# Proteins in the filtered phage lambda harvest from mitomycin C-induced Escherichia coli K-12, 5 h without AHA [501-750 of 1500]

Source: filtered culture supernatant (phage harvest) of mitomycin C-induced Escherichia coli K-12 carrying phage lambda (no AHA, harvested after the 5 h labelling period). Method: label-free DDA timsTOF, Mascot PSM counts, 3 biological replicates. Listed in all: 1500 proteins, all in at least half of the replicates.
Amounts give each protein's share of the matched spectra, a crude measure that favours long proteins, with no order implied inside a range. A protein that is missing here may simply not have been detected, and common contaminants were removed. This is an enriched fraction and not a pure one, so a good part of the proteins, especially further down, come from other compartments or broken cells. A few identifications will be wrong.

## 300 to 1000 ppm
A0A0K2FIU4 (Exonuclease) from Lambdavirus lambda; A0A653FSW0 (Terminase small subunit) from Lambdavirus lambda; A0A653FSY5 (Head-tail joining protein) from Lambdavirus lambda; A0A653FUX6 (Single stranded DNA-binding protein) from Lambdavirus lambda; accD (Acetyl-coenzyme A carboxylase carboxyl transferase subunit beta) [P0A9Q5]; acnA (Aconitate hydratase A) [P25516]; acrB (Multidrug efflux pump subunit AcrB) [P31224]; acuI (Probable acrylyl-CoA reductase AcuI) [P26646]; ansA (L-asparaginase 1) [P0A962]; argC (N-acetyl-gamma-glutamyl-phosphate reductase) [P11446]; argE (Acetylornithine deacetylase) [B1XBC2]; aroB (3-dehydroquinate synthase) [B1X736]; aroD (3-dehydroquinate dehydratase) [B1XG01]; atpG (ATP synthase gamma chain) [P0ABA6]; atpH (ATP synthase subunit delta) [P0ABA4]; bamB (Outer membrane protein assembly factor BamB) [P77774]; betB (Betaine aldehyde dehydrogenase) [B1XET7]; C6ZCX2 (Spanin, inner membrane subunit) from Lambdavirus lambda; cmk (Cytidylate kinase) [P0A6I0]; coaBC (Coenzyme A biosynthesis bifunctional protein CoaBC) [P0ABQ0]; cobB (NAD-dependent protein deacylase) [P75960]; cpdB (2',3'-cyclic-nucleotide 2'-phosphodiesterase/3'-nucleotidase) [P08331]; cpoB (Cell division coordinator CpoB) [P45955]; cpxR (Transcriptional regulatory protein CpxR) [P0AE88]; cydA (Cytochrome bd-I ubiquinol oxidase subunit 1) [P0ABJ9]; cysQ (3'(2'),5'-bisphosphate nucleotidase CysQ) [P22255].
dcyD (D-cysteine desulfhydrase) [B1X677]; ddlA (D-alanine--D-alanine ligase A) [P0A6J8]; def (Peptide deformylase) [P0A6K3]; der (GTPase Der) [P0A6P5]; dhaK (PEP-dependent dihydroxyacetone kinase, dihydroxyacetone-binding subunit DhaK) [P76015]; dld (Quinone-dependent D-lactate dehydrogenase) [P06149]; dsbC (Thiol:disulfide interchange protein DsbC) [P0AEG6]; dut (Deoxyuridine 5'-triphosphate nucleotidohydrolase) [B1X974]; ECDH10B_2409 (CinA-like protein) [B1X8W2]; elaB (Protein ElaB) [P0AEH5]; elbB (Glyoxalase ElbB) [P0ABU5]; entA (2,3-dihydro-2,3-dihydroxybenzoate dehydrogenase) [P15047]; fabZ (3-hydroxyacyl-[acyl-carrier-protein] dehydratase FabZ) [P0A6Q6]; fes (Iron(III) enterobactin esterase) [P13039]; fklB (FKBP-type 22 kDa peptidyl-prolyl cis-trans isomerase) [P0A9L3]; fmt (Methionyl-tRNA formyltransferase) [B1X6E0]; frmA (S-(hydroxymethyl)glutathione dehydrogenase) [P25437]; ftnA (Bacterial non-heme ferritin) [P0A998]; ftsK (DNA translocase FtsK) [P46889]; gatY (D-tagatose-1,6-bisphosphate aldolase subunit GatY) [P0C8J6]; gatZ (D-tagatose-1,6-bisphosphate aldolase subunit GatZ) [P0C8J8]; gcd (Quinoprotein glucose dehydrogenase) [P15877]; ggt (Glutathione hydrolase proenzyme) [P18956]; ghrA (Glyoxylate/hydroxypyruvate reductase A) [B1X9E7]; glcB (Malate synthase G) [P37330]; glf (UDP-galactopyranose mutase) [P37747].
glgA (Glycogen synthase) [P0A6U8]; glgC (Glucose-1-phosphate adenylyltransferase) [P0A6V1]; glk (Glucokinase) [P0A6V8]; glnB (Nitrogen regulatory protein P-II 1) [P0A9Z1]; glyQ (Glycine--tRNA ligase alpha subunit) [P00960]; gmhA (Phosphoheptose isomerase) [B1XD84]; gpsA (Glycerol-3-phosphate dehydrogenase [NAD(P)+]) [P0A6S7]; gpt (Xanthine-guanine phosphoribosyltransferase) [P0A9M5]; gsiB (Glutathione-binding protein GsiB) [A0A0G3HUT6]; gss (Bifunctional glutathionylspermidine synthetase/amidase) [P0AES0]; hemC (Porphobilinogen deaminase) [B1XAH2]; hisA (1-(5-phosphoribosyl)-5-[(5-phosphoribosylamino)methylideneamino] imidazole-4-carboxamide isomerase) [B1X6W1]; hldE (Bifunctional protein HldE) [B1XG57]; hxpA (Hexitol phosphatase A) [P77625]; I (Tail tip assembly protein I) [P03730]; ilvA (L-threonine dehydratase biosynthetic IlvA) [P04968]; infA (Translation initiation factor IF-1) [P69222]; iscU (Iron-sulfur cluster assembly scaffold protein IscU) [P0ACD4]; ispG (4-hydroxy-3-methylbut-2-en-1-yl diphosphate synthase (flavodoxin)) [B1XAZ0]; ivy (Inhibitor of vertebrate lysozyme) [P0AD59]; kdsC (3-deoxy-D-manno-octulosonate 8-phosphate phosphatase KdsC) [P0ABZ4]; kdsD (Arabinose 5-phosphate isomerase) [D0VEY0]; leuD (3-isopropylmalate dehydratase small subunit) [C4ZPZ4]; lolA (Outer-membrane lipoprotein carrier protein) [B1X831]; lptD (LPS-assembly protein LptD) [P31554]; ltaE (Low specificity L-threonine aldolase) [P75823].
lysA (Diaminopimelate decarboxylase) [P00861]; lysU (Lysine--tRNA ligase, heat inducible) [P0A8N5]; malE (Maltose/maltodextrin-binding periplasmic protein) [P0AEX9]; malP (Maltodextrin phosphorylase) [P00490]; manX (PTS system mannose-specific EIIAB component) [P69797]; metAS (Homoserine O-succinyltransferase) [B1XC12]; metJ (Met repressor) [P0A8U6]; metL (Bifunctional aspartokinase/homoserine dehydrogenase 2) [P00562]; mglB (D-galactose/methyl-galactoside binding periplasmic protein MglB) [P0AEE5]; mgsA (Methylglyoxal synthase) [P0A731]; mnmE (tRNA modification GTPase MnmE) [B1X9T5]; moaC (Cyclic pyranopterin monophosphate synthase) [P0A738]; modE (DNA-binding transcriptional dual regulator ModE) [P0A9G8]; modF (ABC transporter ATP-binding protein ModF) [P31060]; mtlA (PTS system mannitol-specific EIICBA component) [P00550]; mtlD (Mannitol-1-phosphate 5-dehydrogenase) [B1X8L4]; murB (UDP-N-acetylenolpyruvoylglucosamine reductase) [P08373]; murD (UDP-N-acetylmuramoylalanine--D-glutamate ligase) [P14900]; nadA (Quinolinate synthase) [B1X6S4]; nadC (Nicotinate-nucleotide pyrophosphorylase [carboxylating]) [P30011]; nagA (N-acetylglucosamine-6-phosphate deacetylase) [P0AF18]; nemA (N-ethylmaleimide reductase) [P77258]; nohD (DNA-packaging protein NU1 homolog) [P31062]; nrdD (Anaerobic ribonucleoside-triphosphate reductase) [P28903]; nuoG (NADH-quinone oxidoreductase subunit G) [P33602]; osmE (Osmotically-inducible putative lipoprotein OsmE) [P0ADB1].
parC (DNA topoisomerase 4 subunit A) [P0AFI2]; pdxH (Pyridoxine/pyridoxamine 5'-phosphate oxidase) [P0AFI7]; pdxY (Pyridoxal kinase PdxY) [P77150]; pflA (Pyruvate formate-lyase 1-activating enzyme) [P0A9N4]; pmbA (Metalloprotease PmbA) [P0AFK0]; ppiD (Periplasmic chaperone PpiD) [P0ADY1]; ppnN (Pyrimidine/purine nucleotide 5'-monophosphate nucleosidase) [P0ADR8]; proC (Pyrroline-5-carboxylate reductase) [P0A9L8]; proQ (RNA chaperone ProQ) [B1XH99]; pssA (Phosphatidylserine synthase) [D0VEY9]; ptrA (Protease 3) [P05458]; purK (N5-carboxyaminoimidazole ribonucleotide synthase) [P09029]; pyrD (Dihydroorotate dehydrogenase (quinone)) [P0A7E1]; rbsK (Ribokinase) [P0A9J6]; rcsB (Transcriptional regulatory protein RcsB) [P0DMC7]; rdgB (dITP/XTP pyrophosphatase) [P52061]; rfbA (Glucose-1-phosphate thymidylyltransferase 1) [P37744]; ribB (3,4-dihydroxy-2-butanone 4-phosphate synthase) [P0A7J0]; ribD (Riboflavin biosynthesis protein RibD) [P25539]; rlmI (Ribosomal RNA large subunit methyltransferase I) [B1X8S1]; rluB (Ribosomal large subunit pseudouridine synthase B) [P37765]; roxA (Ribosomal protein uL16 3-hydroxylase) [P27431]; rplC (Large ribosomal subunit protein uL3) [B1X6H1]; rplE (Large ribosomal subunit protein uL5) [B1X6G0]; rpsG (Small ribosomal subunit protein uS7) [B1X6J1]; rpsM (Small ribosomal subunit protein uS13) [P0A7S9].
rsmC (Ribosomal RNA small subunit methyltransferase C) [B1XFI0]; selB (Selenocysteine-specific elongation factor) [P14081]; sohB (Probable protease SohB) [P0AG14]; sthA (Soluble pyridine nucleotide transhydrogenase) [B1XBX3]; sufB (Iron-sulfur cluster assembly protein SufB) [P77522]; suhB (Nus factor SuhB) [P0ADG4]; tas (Protein tas) [P0A9T4]; thyA (Thymidylate synthase) [P0A884]; tldD (Metalloprotease TldD) [P0AGG8]; tmk (Thymidylate kinase) [P0A720]; topA (DNA topoisomerase 1) [P06612]; treA (Periplasmic trehalase) [B1XAN8]; trmA (tRNA/tmRNA (uracil-C(5))-methyltransferase) [B1XBX6]; ugpB (sn-glycerol-3-phosphate-binding periplasmic protein UgpB) [P0AG80]; uspD (Universal stress protein D) [P0AAB8]; uup (ATP-binding protein Uup) [P43672]; uvrD (DNA helicase II) [P03018]; wzzB (Chain length determinant protein) [P76372]; ybfF (Esterase YbfF) [P75736]; ybhC (Putative acyl-CoA thioester hydrolase YbhC) [P46130]; ybiU (Uncharacterized protein YbiU) [P75791]; ybiX (PKHD-type hydroxylase YbiX) [B1X7D4]; ycaO (Ribosomal protein S12 methylthiotransferase accessory factor YcaO) [P75838]; ycbX (Uncharacterized protein YcbX) [P75863]; ycfH (Uncharacterized metal-dependent hydrolase YcfH) [P0AFQ7]; ycfP (UPF0227 protein YcfP) [P0A8E1].
ycgM (Oxaloacetate tautomerase YcgM) [P76004]; yciT (Uncharacterized HTH-type transcriptional regulator YciT) [P76034]; ydcF (Protein YdcF) [P34209]; yeaD (Putative glucose-6-phosphate 1-epimerase) [P39173]; yebC (Probable transcriptional regulatory protein YebC) [P0A8A0]; yebG (Uncharacterized protein YebG) [P0ACY9]; yeeN (Probable transcriptional regulatory protein YeeN) [P0A8A2]; yeiP (Elongation factor P-like protein) [P0A6N8]; yfbU (UPF0304 protein YfbU) [P0A8W8]; yfeX (Dye-decolorizing peroxidase YfeX) [P76536]; yghU (Disulfide-bond oxidoreductase YghU) [Q46845]; ygiF (Inorganic triphosphatase) [P30871]; yicC (Endoribonuclease YicC) [P23839]; yidA (Sugar phosphatase YidA) [P0A8Y5]; yidC (Membrane protein insertase YidC) [B1X9T4]; yigL (Pyridoxal phosphate phosphatase YigL) [P27848]; yqgE (UPF0301 protein YqgE) [P0A8W5]; yqhD (NADPH-dependent aldehyde reductase YqhD) [Q46856]; yrdA (Protein YrdA) [P0A9W9]; zapG (Z-ring associated protein G) [P0ADW3].

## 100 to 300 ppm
A0A0K2FJB0 (Tail assembly protein I) from Lambdavirus lambda; A0A653FQR7 (Minor tail protein) from Lambdavirus lambda; A0A653FXL7 (Protein rexA) from Lambdavirus lambda; asnA (Aspartate--ammonia ligase) [B1X9X2]; atpC (ATP synthase epsilon chain) [P0A6E6]; bamC (Outer membrane protein assembly factor BamC) [P0A903]; bepA (Beta-barrel assembly-enhancing protease) [P66948]; bisC (Biotin sulfoxide reductase) [P20099]; curA (NADPH-dependent curcumin/dihydrocurcumin reductase) [B1XDG0]; cyoA (Cytochrome bo(3) ubiquinol oxidase subunit 2) [P0ABJ1]; cysE (Serine acetyltransferase) [P0A9D4]; damX (Cell division protein DamX) [P11557]; dapE (Succinyl-diaminopimelate desuccinylase) [P0AED7].
dinI (DNA damage-inducible protein I) [P0ABR1]; dolP (Outer membrane lipoprotein DolP) [P64596]; efp (Elongation factor P) [P0A6N4]; exbB (Biopolymer transport protein ExbB) [P0ABU7]; fabA (3-hydroxydecanoyl-[acyl-carrier-protein] dehydratase) [P0A6Q3]; fepB (Ferric enterobactin-binding periplasmic protein FepB) [P0AEL6]; ftsA (Cell division protein FtsA) [P0ABH0]; galT (Galactose-1-phosphate uridylyltransferase) [P09148]; glnE (Bifunctional glutamine synthetase adenylyltransferase/adenylyl-removing enzyme) [B1XG58]; gmk (Guanylate kinase) [P60546]; gppA (Guanosine-5'-triphosphate,3'-diphosphate pyrophosphatase) [B1X9Z3]; gshA (Glutamate--cysteine ligase) [P0A6W9]; gsk (Guanosine-inosine kinase) [P0AEW6].
gsk-1 (Guanosine-inosine kinase) [A0A1V1IGJ0]; hchA (Protein/nucleic acid deglycase HchA) [B1X6B7]; hflK (Modulator of FtsH protease HflK) [P0ABC7]; hinT (Purine nucleoside phosphoramidase) [P0ACE7]; hisI (Histidine biosynthesis bifunctional protein HisIE) [P06989]; hxpB (Hexitol phosphatase B) [P77247]; iadA (Isoaspartyl dipeptidase) [P39377]; ispB (Octaprenyl diphosphate synthase) [P0AD57]; kdgK (2-dehydro-3-deoxygluconokinase) [P37647]; lrp (Leucine-responsive regulatory protein) [P0ACJ0]; narL (Nitrate/nitrite response regulator protein NarL) [P0AF28]; nfuA (Fe/S biogenesis protein NfuA) [B1X760]; nudE (ADP compounds hydrolase NudE) [P45799].
panC (Pantothenate synthetase) [B1XCA8]; ppiA (Peptidyl-prolyl cis-trans isomerase A) [P0AFL3]; ppk (Polyphosphate kinase) [P0A7B1]; ppx (Exopolyphosphatase) [P0AFL6]; ptsP (Phosphoenolpyruvate-dependent phosphotransferase system) [P37177]; pyrH (Uridylate kinase) [P0A7E9]; qorA (Quinone oxidoreductase 1) [P28304]; rarA (Replication-associated recombination protein A) [P0AAZ4]; rhlB (ATP-dependent RNA helicase RhlB) [P0A8J8]; rimM (Ribosome maturation factor RimM) [P0A7X6]; rimP (Ribosome maturation factor RimP) [P0A8A8]; rplK (Large ribosomal subunit protein uL11) [P0A7J7]; rpsE (Small ribosomal subunit protein uS5) [P0A7W1].
rsgA (Small ribosomal subunit biogenesis GTPase RsgA) [B1XDR5]; Rz (Spanin, inner membrane subunit) [P27358] from Enterobacteria phage P21; sodB (Superoxide dismutase [Fe]) [P0AGD3]; srmB (ATP-dependent RNA helicase SrmB) [P21507]; sufC (Probable ATP-dependent transporter SufC) [P77499]; sufD (Iron-sulfur cluster assembly protein SufD) [P77689]; tsaB (tRNA threonylcarbamoyladenosine biosynthesis protein TsaB) [P76256]; tsr (Methyl-accepting chemotaxis protein I) [P02942]; ubiG (Ubiquinone biosynthesis O-methyltransferase) [B1X8C6]; yaeH (UPF0325 protein YaeH) [B1XD33]; yajC (Sec translocon accessory complex subunit YajC) [P0ADZ7]; ybhB (UPF0098 protein YbhB) [P12994]; yceD (Large ribosomal RNA subunit accumulation protein YceD) [P0AB28].
yceF (7-methyl-GTP pyrophosphatase) [P0A729]; yddE (Uncharacterized isomerase YddE) [P37757]; ydiJ (D-2-hydroxyglutarate dehydrogenase) [P77748]; yeiG (S-formylglutathione hydrolase YeiG) [B1X7P2]; yggS (Pyridoxal phosphate homeostasis protein) [P67080]; yhjJ (Protein YhjJ) [P37648]; yibN (Uncharacterized protein YibN) [P0AG27]; yjdC (HTH-type transcriptional regulator YjdC) [P0ACU7]; yjiA (Zinc chaperone YjiA) [P24203].